**Caenorhabditis elegans cathepsin X (cpz-2)**

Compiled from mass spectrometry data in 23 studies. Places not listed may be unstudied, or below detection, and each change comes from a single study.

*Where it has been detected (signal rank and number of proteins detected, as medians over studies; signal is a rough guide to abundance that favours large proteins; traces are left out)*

* young adult — rank 700 of 4900 (3 studies, 650 to 1700)
* dauer larva — rank 580 of 3100 (1 study)
* larva — rank 700 of 3300 (1 study)
* whole body — rank 920 of 5100 (5 studies, 750 to 2600)
* whole animal — rank 980 of 5000 (3 studies, 460 to 2300)
* intestine — rank 690 of 2100 (1 study)
* adult worm — rank 760 of 2100 (1 study)
* L4 larva — rank 770 of 1700 (1 study)
* whole worm — rank 860 of 1400 (1 study)
* whole organism — rank 1600 of 4500 (5 studies, 1200 to 2500)

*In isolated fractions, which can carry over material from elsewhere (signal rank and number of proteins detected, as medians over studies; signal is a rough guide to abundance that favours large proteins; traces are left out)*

* whole-animal lysate, insoluble fraction — rank 460 of 2700 (1 study)
* whole-animal lysate, soluble fraction — rank 830 of 4000 (1 study)

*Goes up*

* GCN1 mutant vs wild type, young, in polysome fraction of Caenorhabditis elegans: 1.8x (n=3)
* day 15 vs day 1 of adulthood, wild type, in whole adult C. elegans worms: 1.6x (n=4)
* adult day 12 vs adult day 2, both control RNAi, in whole adult Caenorhabditis elegans worms fed E. coli HT115: 2.3x (n=5)

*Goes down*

* adult day 10 vs adult day 1, in single whole adult Caenorhabditis elegans worms: 1.8x (n=10)
* adult day 5 vs adult day 1, in single whole adult Caenorhabditis elegans worms: 1.6x (n=11)
* ufd-3 mutant vs wild type, in whole Caenorhabditis elegans worms: 2.2x (n=3)
* added Hsp16.2 vs no added chaperone, in insoluble fraction of lysate from non-synchronized hsp-17 deletion Caenorhabditis elegans heated at 37 °C: 1.8x (n=4)

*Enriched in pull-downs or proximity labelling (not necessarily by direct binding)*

* Sip1 pull-down vs pre-immune serum control, at 37 °C, in antiserum co-immunoprecipitations from lysate of mixed-stage Caenorhabditis elegans worms: 2.4x (n=3)
* Hsp16.2 pull-down vs pre-immune serum control, at 37 °C, in antiserum co-immunoprecipitations from lysate of mixed-stage Caenorhabditis elegans worms: 3x (n=3)

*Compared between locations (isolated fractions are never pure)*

* gonad vs intestine, single-worm tissue, in Caenorhabditis elegans: 8.7x lower (n=6)
* gonad vs intestine, tissue pooled from five worms, in Caenorhabditis elegans: 32x lower (n=4)
* gonad vs intestine, in Caenorhabditis elegans: quantified only in intestine (n=3)